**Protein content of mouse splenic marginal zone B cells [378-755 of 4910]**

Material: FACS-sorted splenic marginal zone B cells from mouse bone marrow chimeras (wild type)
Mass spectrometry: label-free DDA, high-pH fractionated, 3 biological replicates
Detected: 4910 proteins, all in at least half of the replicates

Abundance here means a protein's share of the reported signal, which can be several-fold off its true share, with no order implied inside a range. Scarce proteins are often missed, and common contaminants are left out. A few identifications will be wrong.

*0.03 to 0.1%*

| Gene | Accession | Description |
| --- | --- | --- |
| Acaa2 | Q8BWT1 | 3-ketoacyl-CoA thiolase, mitochondrial |
| Adh5 | P28474 | Alcohol dehydrogenase class-3 |
| Akr1b10 | G5E895 | aldose reductase |
| Anp32e | P97822 | Acidic leucine-rich nuclear phosphoprotein 32 family member E |
| Api5 | O35841 | Apoptosis inhibitor 5 |
| Atp2a3 | Q64518 | Sarcoplasmic/endoplasmic reticulum calcium ATPase 3 |
| Blvrb | Q923D2 | Flavin reductase (NADPH) |
| C1qbp | O35658 | Complement component 1 Q subcomponent-binding protein, mitochondrial |
| Capza1 | P47753 | F-actin-capping protein subunit alpha-1 |
| Capza2 | P47754 | F-actin-capping protein subunit alpha-2 |
| Cd180 | Q62192 | CD180 antigen |
| Cd79a | P11911 | B-cell antigen receptor complex-associated protein alpha chain |
| Celf2 | Q9Z0H4 | CUGBP Elav-like family member 2 |
| Cltc | Q68FD5 | Clathrin heavy chain 1 |
| Cmpk1 | Q9DBP5 | UMP-CMP kinase |
| Cnn2 | Q08093 | Calponin-2 |
| Cox6b1 | P56391 | Cytochrome c oxidase subunit 6B1 |
| Csk | P41241 | Tyrosine-protein kinase CSK |
| Ctsz | Q9WUU7 | Cathepsin Z |
| Cybc1 | Q3TYS2 | Cytochrome b-245 chaperone 1 |
| Dars1 | Q922B2 | Aspartate--tRNA ligase, cytoplasmic |
| Ddt | O35215 | D-dopachrome decarboxylase |
| Ddx21 | Q9JIK5 | Nucleolar RNA helicase 2 |
| Dek | Q7TNV0 | Protein DEK |
| Dlst | Q9D2G2 | Dihydrolipoyllysine-residue succinyltransferase component of 2-oxoglutarate dehydrogenase complex, mitochondrial |
| Dnajc8 | Q6NZB0 | DnaJ homolog subfamily C member 8 |
| Eci1 | P42125 | Enoyl-CoA delta isomerase 1, mitochondrial |
| Eif4a2 | P10630 | Eukaryotic initiation factor 4A-II |
| Esyt1 | Q3U7R1 | Extended synaptotagmin-1 |
| Etfb | Q9DCW4 | Electron transfer flavoprotein subunit beta |
| Fh | P97807 | Fumarate hydratase, mitochondrial |
| Fkbp1a | P26883 | Peptidyl-prolyl cis-trans isomerase FKBP1A |
| Fn1 | P11276 | Fibronectin |
| Gar1 | Q9CY66 | H/ACA ribonucleoprotein complex subunit 1 |
| Glod4 | Q9CPV4 | Glyoxalase domain-containing protein 4 |
| Gnb1 | P62874 | Guanine nucleotide-binding protein G(I)/G(S)/G(T) subunit beta-1 |
| Gpi | P06745 | Glucose-6-phosphate isomerase |
| Grhpr | Q91Z53 | Glyoxylate reductase/hydroxypyruvate reductase |
| H2-DMa | P28078 | Class II histocompatibility antigen, M alpha chain |
| H2-Eb1 | P04230 | H-2 class II histocompatibility antigen, E-B beta chain |
| H2bc18 | Q64525 | Histone H2B type 2-B |
| Hmgn2 | P09602 | Non-histone chromosomal protein HMG-17 |
| Hnrnpr | Q8VHM5 | Heterogeneous nuclear ribonucleoprotein Q |
| Hspa4 | Q61316 | Heat shock 70 kDa protein 4 |
| Hspa9 | P38647 | Stress-70 protein, mitochondrial |
| Igkc | P01837 | Immunoglobulin kappa constant |
| Ilf2 | Q9CXY6 | Interleukin enhancer-binding factor 2 |
| Impa1 | O55023 | Inositol monophosphatase 1 |
| Marcks | P26645 | Myristoylated alanine-rich C-kinase substrate |
| Matr3 | Q8K310 | Matrin-3 |
| Mthfd1 | Q922D8 | C-1-tetrahydrofolate synthase, cytoplasmic |
| Ndufs7 | Q9DC70 | NADH dehydrogenase [ubiquinone] iron-sulfur protein 7, mitochondrial |
| Pdcd4 | Q61823 | Programmed cell death protein 4 |
| Pgm2 | Q7TSV4 | Phosphopentomutase |
| Ppp1ca | P62137 | Serine/threonine-protein phosphatase PP1-alpha catalytic subunit |
| Prdx6 | O08709 | Peroxiredoxin-6 |
| Prps1 | Q9D7G0 | Ribose-phosphate pyrophosphokinase 1 |
| Psma3 | O70435 | Proteasome subunit alpha type-3 |
| Psmb1 | O09061 | Proteasome subunit beta type-1 |
| Psmb8 | P28063 | Proteasome subunit beta type-8 |
| Rbbp7 | Q60973 | Histone-binding protein RBBP7 |
| Rcc1 | Q8VE37 | Regulator of chromosome condensation |
| Rpl10/Rpl10l | Q6ZWV3 | Large ribosomal subunit protein uL16 |
| Rpl27a | P14115 | Large ribosomal subunit protein uL15 |
| Rpl32 | P62911 | Large ribosomal subunit protein eL32 |
| Rps21 | Q9CQR2 | Small ribosomal subunit protein eS21 |
| Ruvbl1 | P60122 | RuvB-like 1 |
| Ruvbl2 | Q9WTM5 | RuvB-like 2 |
| Snrpa1 | P57784 | U2 small nuclear ribonucleoprotein A' |
| Snx5 | Q9D8U8 | Sorting nexin-5 |
| Sp100 | O35892 | Nuclear autoantigen Sp-100 |
| Sp110 | Q8BVK9 | Sp110 nuclear body protein |
| Ssrp1 | Q08943 | FACT complex subunit SSRP1 |
| St13 | Q99L47 | Hsc70-interacting protein |
| Stip1 | Q60864 | Stress-induced-phosphoprotein 1 |
| Tcof1 | O08784 | Treacle protein |
| Thrap3 | Q569Z6 | Thyroid hormone receptor-associated protein 3 |
| Tma7 | Q8K003 | Translation machinery-associated protein 7 |
| Trim28 | Q62318 | Transcription intermediary factor 1-beta |
| Trp53i11 | Q4QQM4 | Tumor protein p53-inducible protein 11 |
| Uqcrc1 | Q9CZ13 | Cytochrome b-c1 complex subunit 1, mitochondrial |
| Ywhag | P61982 | 14-3-3 protein gamma |

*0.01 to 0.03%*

| Gene name | Accession | Description |
| --- | --- | --- |
| Abracl | Q4KML4 | Costars family protein ABRACL |
| Acot13 | Q9CQR4 | Acyl-coenzyme A thioesterase 13 |
| Acot2 | Q9QYR9 | Acyl-coenzyme A thioesterase 2, mitochondrial |
| Actl6a | Q9Z2N8 | Actin-like protein 6A |
| Actn4 | P57780 | Alpha-actinin-4 |
| Akr1a1 | Q9JII6 | Aldo-keto reductase family 1 member A1 |
| Akr7a2 | Q8CG76 | Aflatoxin B1 aldehyde reductase member 2 |
| Aldh9a1 | Q9JLJ2 | 4-trimethylaminobutyraldehyde dehydrogenase |
| Anxa11 | P97384 | Annexin A11 |
| Anxa5 | P48036 | Annexin A5 |
| Anxa7 | Q07076 | Annexin A7 |
| Aprt | P08030 | Adenine phosphoribosyltransferase |
| Arhgap25 | Q8BYW1 | Rho GTPase-activating protein 25 |
| Arhgef1 | Q61210 | Rho guanine nucleotide exchange factor 1 |
| Arl6ip5 | Q8R5J9 | PRA1 family protein 3 |
| Arpc5l | Q9D898 | Actin-related protein 2/3 complex subunit 5-like protein |
| Atm | Q62388 | Serine-protein kinase ATM |
| Atox1 | O08997 | Copper transport protein ATOX1 |
| Atp5if1 | O35143 | ATPase inhibitor, mitochondrial |
| Atp5mg | Q9CPQ8 | ATP synthase F(0) complex subunit g, mitochondrial |
| Atp5mk | Q78IK2 | ATP synthase F(0) complex subunit k, mitochondrial |
| B2m | P01887 | Beta-2-microglobulin |
| Bank1 | Q80VH0 | B-cell scaffold protein with ankyrin repeats |
| Bid | P70444 | BH3-interacting domain death agonist |
| Bub3 | Q9WVA3 | Mitotic checkpoint protein BUB3 |
| Cacybp | Q9CXW3 | Calcyclin-binding protein |
| Calm3/Calm2/Calm1 | P0DP28 | Calmodulin-3 |
| Camk2d | Q6PHZ2 | Calcium/calmodulin-dependent protein kinase type II subunit delta |
| Cand1 | Q6ZQ38 | Cullin-associated NEDD8-dissociated protein 1 |
| Capns1 | O88456 | Calpain small subunit 1 |
| Ccar2 | Q8VDP4 | Cell cycle and apoptosis regulator protein 2 |
| Cd38 | P56528 | ADP-ribosyl cyclase/cyclic ADP-ribose hydrolase 1 |
| Cd79b | P15530 | B-cell antigen receptor complex-associated protein beta chain |
| Cdk13 | Q69ZA1 | Cyclin-dependent kinase 13 |
| Chchd3 | Q9CRB9 | MICOS complex subunit Mic19 |
| Cisd2 | Q9CQB5 | CDGSH iron-sulfur domain-containing protein 2 |
| Cnp | P16330 | 2',3'-cyclic-nucleotide 3'-phosphodiesterase |
| Commd2 | Q8BXC6 | COMM domain-containing protein 2 |
| Copb1 | Q9JIF7 | Coatomer subunit beta |
| Coro7 | Q9D2V7 | Coronin-7 |
| Cox5a | P12787 | Cytochrome c oxidase subunit 5A, mitochondrial |
| Cpsf6 | Q6NVF9 | Cleavage and polyadenylation specificity factor subunit 6 |
| Cr2 | P19070 | Complement receptor type 2 |
| Creb1 | Q01147 | Cyclic AMP-responsive element-binding protein 1 |
| Crlf3 | Q9Z2L7 | Cytokine receptor-like factor 3 |
| Crnkl1 | P63154 | Crooked neck-like protein 1 |
| Cstb | Q62426 | Cystatin-B |
| Ctsc | P97821 | Dipeptidyl peptidase 1 |
| Ctss | O70370 | Cathepsin S |
| Cyb5b | Q9CQX2 | Cytochrome b5 type B |
| Cybb | Q61093 | NADPH oxidase 2 |
| Cyc1 | Q9D0M3 | Cytochrome c1, heme protein, mitochondrial |
| Dbnl | Q62418 | Drebrin-like protein |
| Ddb1 | Q3U1J4 | DNA damage-binding protein 1 |
| Ddost | O54734 | Dolichyl-diphosphooligosaccharide--protein glycosyltransferase 48 kDa subunit |
| Ddx1 | Q91VR5 | ATP-dependent RNA helicase DDX1 |
| Ddx17 | Q501J6 | Probable ATP-dependent RNA helicase DDX17 |
| Ddx39a | Q8VDW0 | ATP-dependent RNA helicase DDX39A |
| Ddx3x/D1Pas1 | Q62167 | ATP-dependent RNA helicase DDX3X |
| Ddx6 | P54823 | Probable ATP-dependent RNA helicase DDX6 |
| Decr1 | Q9CQ62 | 2,4-dienoyl-CoA reductase [(3E)-enoyl-CoA-producing], mitochondrial |
| Dffa | O54786 | DNA fragmentation factor subunit alpha |
| Dld | O08749 | Dihydrolipoyl dehydrogenase, mitochondrial |
| Dnajc9 | Q91WN1 | DnaJ homolog subfamily C member 9 |
| Dock2 | Q8C3J5 | Dedicator of cytokinesis protein 2 |
| Ebp | P70245 | 3-beta-hydroxysteroid-Delta(8),Delta(7)-isomerase |
| Eef1b | O70251 | Elongation factor 1-beta |
| Eftud2 | O08810 | 116 kDa U5 small nuclear ribonucleoprotein component |
| Ehd1 | Q9WVK4 | EH domain-containing protein 1 |
| Eif1 | P48024 | Eukaryotic translation initiation factor 1 |
| Eif2s1 | Q6ZWX6 | Eukaryotic translation initiation factor 2 subunit 1 |
| Eif2s3x | Q9Z0N1 | Eukaryotic translation initiation factor 2 subunit 3, X-linked |
| Eif3b | Q8JZQ9 | Eukaryotic translation initiation factor 3 subunit B |
| Eif3c | Q8R1B4 | Eukaryotic translation initiation factor 3 subunit C |
| Eif4b | Q8BGD9 | Eukaryotic translation initiation factor 4B |
| Eif4h | Q9WUK2 | Eukaryotic translation initiation factor 4H |
| Eif5 | P59325 | Eukaryotic translation initiation factor 5 |
| Elmo1 | Q8BPU7 | Engulfment and cell motility protein 1 |
| Ephx1 | Q9D379 | Epoxide hydrolase 1 |
| Evl | P70429 | Ena/VASP-like protein |
| Fen1 | P39749 | Flap endonuclease 1 |
| Fkbp3 | Q62446 | Peptidyl-prolyl cis-trans isomerase FKBP3 |
| Ftl1 | P29391 | Ferritin light chain 1 |
| Ganab | Q8BHN3 | Neutral alpha-glucosidase AB |
| Gls | D3Z7P3 | Glutaminase kidney isoform, mitochondrial |
| Glyr1 | Q922P9 | Cytokine-like nuclear factor N-PAC |
| Got1 | P05201 | Aspartate aminotransferase, cytoplasmic |
| H2-DMb1 | P35737 | Class II histocompatibility antigen, M beta 1 chain |
| H2-K1 | P01901 | H-2 class I histocompatibility antigen, K-B alpha chain |
| Hadhb | Q99JY0 | Trifunctional enzyme subunit beta, mitochondrial |
| Hars1 | Q61035 | Histidine--tRNA ligase, cytoplasmic |
| Hcfc1 | Q61191 | Host cell factor 1 |
| Hdac1 | O09106 | Histone deacetylase 1 |
| Hnrnpdl | Q9Z130 | Heterogeneous nuclear ribonucleoprotein D-like |
| Hnrnpul1 | Q8VDM6 | Heterogeneous nuclear ribonucleoprotein U-like protein 1 |
| Hprt1 | P00493 | Hypoxanthine-guanine phosphoribosyltransferase |
| Hsd17b10 | O08756 | 3-hydroxyacyl-CoA dehydrogenase type-2 |
| Hsd17b4 | P51660 | Peroxisomal multifunctional enzyme type 2 |
| Huwe1 | Q7TMY8 | E3 ubiquitin-protein ligase HUWE1 |
| Hyou1 | Q9JKR6 | Hypoxia up-regulated protein 1 |
| Idh3a | Q9D6R2 | Isocitrate dehydrogenase [NAD] subunit alpha, mitochondrial |
| Idh3b | Q91VA7 | Isocitrate dehydrogenase |
| Ikzf1 | Q03267 | DNA-binding protein Ikaros |
| Ikzf3 | O08900 | Zinc finger protein Aiolos |
| Il16 | O54824 | Pro-interleukin-16 |
| Ilf3 | Q9Z1X4 | Interleukin enhancer-binding factor 3 |
| Immt | Q8CAQ8 | MICOS complex subunit Mic60 |
| Isg15 | Q64339 | Ubiquitin-like protein ISG15 |
| Ivd | Q9JHI5 | Isovaleryl-CoA dehydrogenase, mitochondrial |
| Kpnb1 | P70168 | Importin subunit beta-1 |
| Lactb | Q9EP89 | Serine beta-lactamase-like protein LACTB, mitochondrial |
| Lmnb2 | P21619 | Lamin-B2 |
| Lrrc59 | Q922Q8 | Leucine-rich repeat-containing protein 59 |
| Lrrc7 | Q80TE7 | Leucine-rich repeat-containing protein 7 |
| Lsm2 | O35900 | U6 snRNA-associated Sm-like protein LSm2 |
| Lsm6 | P62313 | U6 snRNA-associated Sm-like protein LSm6 |
| Lsm8 | Q6ZWM4 | U6 snRNA-associated Sm-like protein LSm8 |
| Luc7l2 | Q7TNC4 | Putative RNA-binding protein Luc7-like 2 |
| Lypla1 | P97823 | Acyl-protein thioesterase 1 |
| Lypla2 | Q9WTL7 | Acyl-protein thioesterase 2 |
| M6pr | P24668 | Cation-dependent mannose-6-phosphate receptor |
| Map2k1 | P31938 | Dual specificity mitogen-activated protein kinase kinase 1 |
| Mapk1 | P63085 | Mitogen-activated protein kinase 1 |
| Mapre1 | Q61166 | Microtubule-associated protein RP/EB family member 1 |
| Mat2a | Q3THS6 | S-adenosylmethionine synthase isoform type-2 |
| Mbnl1 | Q9JKP5 | Muscleblind-like protein 1 |
| Mecp2 | Q9Z2D6 | Methyl-CpG-binding protein 2 |
| Mndal | D0QMC3 | Myeloid cell nuclear differentiation antigen-like protein |
| Mob1a | Q921Y0 | MOB kinase activator 1A |
| Mocs3 | A2BDX3 | Adenylyltransferase and sulfurtransferase MOCS3 |
| Mri1 | Q9CQT1 | Methylthioribose-1-phosphate isomerase |
| Mta2 | Q9R190 | Metastasis-associated protein MTA2 |
| Mtch2 | Q791V5 | Mitochondrial carrier homolog 2 |
| Mthfd1l | Q3V3R1 | Monofunctional C1-tetrahydrofolate synthase, mitochondrial |
| Mybbp1a | Q7TPV4 | Myb-binding protein 1A |
| Myo5a | Q99104 | Unconventional myosin-Va |
| Mzb1 | Q9D8I1 | Marginal zone B- and B1-cell-specific protein |
| Naca | Q60817 | Nascent polypeptide-associated complex subunit alpha |
| Nans | Q99J77 | N-acetylneuraminate-9-phosphate synthase |
| Nap1l1 | P28656 | Nucleosome assembly protein 1-like 1 |
| Nap1l4 | Q78ZA7 | Nucleosome assembly protein 1-like 4 |
| Ncf1 | Q09014 | Neutrophil cytosol factor 1 |
| Ndufa8 | Q9DCJ5 | NADH dehydrogenase [ubiquinone] 1 alpha subcomplex subunit 8 |
| Ndufb11 | O09111 | NADH dehydrogenase [ubiquinone] 1 beta subcomplex subunit 11, mitochondrial |
| Ndufs3 | Q9DCT2 | NADH dehydrogenase [ubiquinone] iron-sulfur protein 3, mitochondrial |
| Nelfcd | Q922L6 | Negative elongation factor D |
| Nhp2 | Q9CRB2 | H/ACA ribonucleoprotein complex subunit 2 |
| Nsf | P46460 | Vesicle-fusing ATPase |
| Nsfl1c | Q9CZ44 | NSFL1 cofactor p47 |
| Nt5c | Q9JM14 | 5'(3')-deoxyribonucleotidase, cytosolic type |
| Nudt21 | Q9CQF3 | Cleavage and polyadenylation specificity factor subunit 5 |
| Numa1 | E9Q7G0 | Nuclear mitotic apparatus protein 1 |
| Nup188 | Q6ZQH8 | Nucleoporin NUP188 |
| Nup210 | Q9QY81 | Nuclear pore membrane glycoprotein 210 |
| Ostf1 | Q62422 | Osteoclast-stimulating factor 1 |
| Otub1 | Q7TQI3 | Ubiquitin thioesterase OTUB1 |
| P06330 | P06330 | Ig heavy chain V region AC38 205.12 |
| P4hb | P09103 | Protein disulfide-isomerase |
| Pabpc1 | P29341 | Polyadenylate-binding protein 1 |
| Pabpn1 | Q8CCS6 | Polyadenylate-binding protein 2 |
| Parp14 | Q2EMV9 | Protein mono-ADP-ribosyltransferase PARP14 |
| Pdcd6ip | Q9WU78 | Programmed cell death 6-interacting protein |
| Pdha1 | P35486 | Pyruvate dehydrogenase E1 component subunit alpha, somatic form, mitochondrial |
| Pdhb | Q9D051 | Pyruvate dehydrogenase E1 component subunit beta, mitochondrial |
| Pdia6 | Q922R8 | Protein disulfide-isomerase A6 |
| Pfas | Q5SUR0 | Phosphoribosylformylglycinamidine synthase |
| Pgls | Q9CQ60 | 6-phosphogluconolactonase |
| Pip4k2a | O70172 | Phosphatidylinositol 5-phosphate 4-kinase type-2 alpha |
| Pitpna | P53810 | Phosphatidylinositol transfer protein alpha isoform |
| Plcg2 | Q8CIH5 | 1-phosphatidylinositol 4,5-bisphosphate phosphodiesterase gamma-2 |
| Plek | Q9JHK5 | Pleckstrin |
| Pnn | O35691 | Pinin |
| Pnp | P23492 | Purine nucleoside phosphorylase |
| Ppp2r1a | Q76MZ3 | Serine/threonine-protein phosphatase 2A 65 kDa regulatory subunit A alpha isoform |
| Prdx4 | O08807 | Peroxiredoxin-4 |
| Prkar1a | Q9DBC7 | cAMP-dependent protein kinase type I-alpha regulatory subunit |
| Prkcb | P68404 | Protein kinase C beta type |
| Prkcsh | O08795 | Glucosidase 2 subunit beta |
| Prmt1 | Q9JIF0 | Protein arginine N-methyltransferase 1 |
| Prpf8 | Q99PV0 | Pre-mRNA-processing-splicing factor 8 |
| Psip1 | Q99JF8 | PC4 and SFRS1-interacting protein |
| Psma2 | P49722 | Proteasome subunit alpha type-2 |
| Psmb2 | Q9R1P3 | Proteasome subunit beta type-2 |
| Psmb3 | Q9R1P1 | Proteasome subunit beta type-3 |
| Psmc2 | P46471 | 26S proteasome regulatory subunit 7 |
| Psmc4 | P54775 | 26S proteasome regulatory subunit 6B |
| Psmc6 | P62334 | 26S proteasome regulatory subunit 10B |
| Psmd11 | Q8BG32 | 26S proteasome non-ATPase regulatory subunit 11 |
| Psmd14 | O35593 | 26S proteasome non-ATPase regulatory subunit 14 |
| Psmd2 | Q8VDM4 | 26S proteasome non-ATPase regulatory subunit 2 |
| Psmd6 | Q99JI4 | 26S proteasome non-ATPase regulatory subunit 6 |
| Psmd7 | P26516 | 26S proteasome non-ATPase regulatory subunit 7 |
| Psme4 | Q5SSW2 | Proteasome activator complex subunit 4 |
| Ptpa | P58389 | Serine/threonine-protein phosphatase 2A activator |
| Ptpn1 | P35821 | Tyrosine-protein phosphatase non-receptor type 1 |
| Rab10 | P61027 | Ras-related protein Rab-10 |
| Rab1b | Q9D1G1 | Ras-related protein Rab-1B |
| Rab21 | P35282 | Ras-related protein Rab-21 |
| Rad23b | P54728 | UV excision repair protein RAD23 homolog B |
| Raly | Q64012 | RNA-binding protein Raly |
| Ranbp1 | P34022 | Ran-specific GTPase-activating protein |
| Rap2c | Q8BU31 | Ras-related protein Rap-2c |
| Rars1 | Q9D0I9 | Arginine--tRNA ligase, cytoplasmic |
| Raver1 | Q9CW46 | Ribonucleoprotein PTB-binding 1 |
| Rbbp4 | Q60972 | Histone-binding protein RBBP4 |
| Rbm14 | Q8C2Q3 | RNA-binding protein 14 |
| Rbm39 | Q8VH51 | RNA-binding protein 39 |
| Rbm8a | Q9CWZ3 | RNA-binding protein 8A |
| Rnh1 | Q91VI7 | Ribonuclease inhibitor |
| Rpa2 | Q62193 | Replication protein A 32 kDa subunit |
| Rpl29 | P47915 | Large ribosomal subunit protein eL29 |
| Rpl36 | P47964 | Large ribosomal subunit protein eL36 |
| Rpl36a | P83882 | Large ribosomal subunit protein eL42 |
| Rpl37a | P61514 | Large ribosomal subunit protein eL43 |
| Rpl38 | Q9JJI8 | Large ribosomal subunit protein eL38 |
| Rpn2 | Q9DBG6 | Dolichyl-diphosphooligosaccharide--protein glycosyltransferase subunit 2 |
| Rps8 | P62242 | Small ribosomal subunit protein eS8 |
| Rtcb | Q99LF4 | RNA-splicing ligase RtcB homolog |
| Sae1 | Q9R1T2 | SUMO-activating enzyme subunit 1 |
| Safb | D3YXK2 | Scaffold attachment factor B1 |
| Sap18 | O55128 | Histone deacetylase complex subunit SAP18 |
| Sar1a | P36536 | Small COPII coat GTPase SAR1A |
| Scp2 | P32020 | Sterol carrier protein 2 |
| Sdha | Q8K2B3 | Succinate dehydrogenase [ubiquinone] flavoprotein subunit, mitochondrial |
| Sec11a | Q9R0P6 | Signal peptidase complex catalytic subunit SEC11A |
| Sec61b | Q9CQS8 | Protein transport protein Sec61 subunit beta |
| Sephs1 | Q8BH69 | Selenide, water dikinase 1 |
| Septin1 | P42209 | Septin-1 |
| Septin6 | Q9R1T4 | Septin-6 |
| Septin7 | O55131 | Septin-7 |
| Septin9 | Q80UG5 | Septin-9 |
| Sf1 | Q64213 | Splicing factor 1 |
| Sf3a1 | Q8K4Z5 | Splicing factor 3A subunit 1 |
| Sf3b1 | Q99NB9 | Splicing factor 3B subunit 1 |
| Sf3b2 | Q3UJB0 | Splicing factor 3B subunit 2 |
| Sf3b3 | Q921M3 | Splicing factor 3B subunit 3 |
| Sf3b4 | Q8QZY9 | Splicing factor 3B subunit 4 |
| Sf3b6 | P59708 | Splicing factor 3B subunit 6 |
| Sfxn1 | Q99JR1 | Sideroflexin-1 |
| Sh3bgrl | Q9JJU8 | Adapter Sh3bgrl |
| Sh3kbp1 | Q8R550 | SH3 domain-containing kinase-binding protein 1 |
| Shmt2 | Q9CZN7 | Serine hydroxymethyltransferase, mitochondrial |
| Skp1 | Q9WTX5 | S-phase kinase-associated protein 1 |
| Slc25a11 | Q9CR62 | Mitochondrial 2-oxoglutarate/malate carrier protein |
| Slc25a12 | Q8BH59 | Electrogenic aspartate/glutamate antiporter SLC25A12, mitochondrial |
| Slc25a13 | Q9QXX4 | Electrogenic aspartate/glutamate antiporter SLC25A13, mitochondrial |
| Smarca5 | Q91ZW3 | SWI/SNF-related matrix-associated actin-dependent regulator of chromatin subfamily A member 5 |
| Snrnp200 | Q6P4T2 | U5 small nuclear ribonucleoprotein 200 kDa helicase |
| Snrnp70 | Q62376 | U1 small nuclear ribonucleoprotein 70 kDa |
| Snrpf | P62307 | Small nuclear ribonucleoprotein F |
| Snrpg | P62309 | Small nuclear ribonucleoprotein G |
| Spcs2 | Q9CYN2 | Signal peptidase complex subunit 2 |
| Srrt | Q99MR6 | Serrate RNA effector molecule homolog |
| Srsf10 | Q9R0U0 | Serine/arginine-rich splicing factor 10 |
| Srsf5 | O35326 | Serine/arginine-rich splicing factor 5 |
| Srsf6 | Q3TWW8 | Serine/arginine-rich splicing factor 6 |
| Ssbp1 | Q9CYR0 | Single-stranded DNA-binding protein, mitochondrial |
| Stat1 | P42225 | Signal transducer and activator of transcription 1 |
| Stk10 | O55098 | Serine/threonine-protein kinase 10 |
| Stk4 | Q9JI11 | Serine/threonine-protein kinase 4 |
| Sucla2 | Q9Z2I9 | Succinate--CoA ligase [ADP-forming] subunit beta, mitochondrial |
| Suclg1 | Q9WUM5 | Succinate--CoA ligase [ADP/GDP-forming] subunit alpha, mitochondrial |
| Suclg2 | Q9Z2I8 | Succinate--CoA ligase [GDP-forming] subunit beta, mitochondrial |
| Sun2 | Q8BJS4 | SUN domain-containing protein 2 |
| Supt16h | Q920B9 | FACT complex subunit SPT16 |
| Supt5h | O55201 | Transcription elongation factor SPT5 |
| Syncrip | Q7TMK9 | Heterogeneous nuclear ribonucleoprotein Q |
| Tagln2 | Q9WVA4 | Transgelin-2 |
| Tap2 | P36371 | Antigen peptide transporter 2 |
| Tcea1 | P10711 | Transcription elongation factor A protein 1 |
| Tfam | P40630 | Transcription factor A, mitochondrial |
| Thop1 | Q8C1A5 | Thimet oligopeptidase |
| Thumpd1 | Q99J36 | THUMP domain-containing protein 1 |
| Tmed10 | Q9D1D4 | Transmembrane emp24 domain-containing protein 10 |
| Tmem109 | Q3UBX0 | Voltage-gated monoatomic cation channel TMEM109 |
| Tmsb4x | P20065 | Thymosin beta-4 |
| Tomm34 | Q9CYG7 | Mitochondrial import receptor subunit TOM34 |
| Top1 | Q04750 | DNA topoisomerase 1 |
| Top2b | Q64511 | DNA topoisomerase 2-beta |
| Tor1aip1 | Q921T2 | Torsin-1A-interacting protein 1 |
| Tsn | Q62348 | Translin |
| Txnl1 | Q8CDN6 | Thioredoxin-like protein 1 |
| Uba2 | Q9Z1F9 | SUMO-activating enzyme subunit 2 |
| Ube2d2 | P62838 | Ubiquitin-conjugating enzyme E2 D2 |
| Ublcp1 | Q8BGR9 | Ubiquitin-like domain-containing CTD phosphatase 1 |
| Uqcrb | Q9D855 | Cytochrome b-c1 complex subunit 7 |
| Uqcrfs1 | Q9CR68 | Cytochrome b-c1 complex subunit Rieske, mitochondrial |
| Uqcrq | Q9CQ69 | Cytochrome b-c1 complex subunit 8 |
| Vapa | Q9WV55 | Vesicle-associated membrane protein-associated protein A |
| Vps52 | Q8C754 | Vacuolar protein sorting-associated protein 52 homolog |
| Wac | Q924H7 | WW domain-containing adapter protein with coiled-coil |
| Was | P70315 | Actin nucleation-promoting factor WAS |
| Xpo1 | Q6P5F9 | Exportin-1 |
| Xrcc5 | P27641 | X-ray repair cross-complementing protein 5 |
| Ybx1 | P62960 | Y-box-binding protein 1 |
| Zc3h7b | F8VPP8 | Zinc finger CCCH type containing 7B |